**COP9 signalosome complex subunit 6 (COPS6), Felis catus [A0ABI7W8N2]**

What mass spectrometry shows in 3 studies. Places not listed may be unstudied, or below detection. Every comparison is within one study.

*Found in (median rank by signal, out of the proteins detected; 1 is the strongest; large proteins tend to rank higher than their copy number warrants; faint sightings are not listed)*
• renal medulla [no. 1000 of 2400 (1 study)]
• renal cortex [no. 1200 of 2600 (1 study)]
• brain [no. 880 of 1300 (1 study)]
• oocytes [no. 1800 of 3200 (1 study)]